C9 – Complement component C9, Felis catus [A0ABI8A5A3]

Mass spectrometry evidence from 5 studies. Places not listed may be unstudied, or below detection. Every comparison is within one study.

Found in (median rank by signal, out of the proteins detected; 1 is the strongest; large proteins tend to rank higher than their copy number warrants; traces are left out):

  blood serum; no. 51 of 860 (2 studies, 39 to 63)
  renal medulla; no. 390 of 2400 (1 study)
  renal cortex; no. 470 of 2600 (1 study)
  connective tissue; no. 400 of 1800 (1 study)

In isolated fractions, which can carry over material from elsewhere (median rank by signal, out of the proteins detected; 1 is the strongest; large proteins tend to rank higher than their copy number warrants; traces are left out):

  kidney, amyloid fibril extract; no. 58 of 390 (1 study)